# Rattus norvegicus P01835 (Ig kappa chain C region, B allele)

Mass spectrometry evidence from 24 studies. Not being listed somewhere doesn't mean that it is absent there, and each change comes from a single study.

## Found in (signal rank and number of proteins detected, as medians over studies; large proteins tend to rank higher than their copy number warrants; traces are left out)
  periodontal ligament — rank 16 of 190 (1 study)
  blood serum — rank 16 of 110 (1 study)
  saliva — rank 34 of 360 (1 study)
  colon — rank 180 of 1800 (1 study)
  liver — rank 370 of 3500 (6 studies, 180 to 910)
  plantaris muscle — rank 280 of 1100 (1 study)
  muscle — rank 320 of 1400 (1 study)
  kidney — rank 730 of 7300 (3 studies, 430 to 2700)
  cerebrospinal fluid — rank 200 of 480 (1 study)
  biotube graft — rank 410 of 1600 (1 study)
  bronchoalveolar lavage fluid — rank 260 of 470 (1 study)
  heart ventricle — rank 720 of 2100 (1 study)
  medial prefrontal cortex — rank 1300 of 4500 (1 study)
  ovary — rank 1100 of 2400 (1 study)
  nucleus accumbens — rank 1600 of 4600 (1 study)
  brain — rank 1500 of 3700 (4 studies, 920 to 4400)
  hippocampus — rank 2200 of 3800 (2 studies, 2000 to 2400)
  lateral septum — rank 2200 of 3800 (1 study)

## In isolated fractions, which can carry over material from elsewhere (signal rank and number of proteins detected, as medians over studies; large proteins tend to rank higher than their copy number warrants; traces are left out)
  spleen, extracellular matrix extract — rank 63 of 480 (1 study)

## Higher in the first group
  heart tissue of rats; 15 days vs day of myocardial infarction, untreated: 2.4× (n=3)
  T10 spinal cord tissue of adult female rats; spinal cord injury vs sham-operated control: 5.1× (n=3)

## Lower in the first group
  blood serum of adult rats; trained Walker 256 tumour-bearing vs healthy sedentary control: 1.9× (n=5)
  liver of adult female Wistar rats; pregnancy (day 18 of gestation) vs non-pregnant: 4× (n=7)

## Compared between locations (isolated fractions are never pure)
  Rattus norvegicus; skeletal muscle vs liver, both fresh frozen: 1.6× lower (n=4)
  Rattus norvegicus; testis vs liver, both fresh frozen: 1.5× higher (n=4)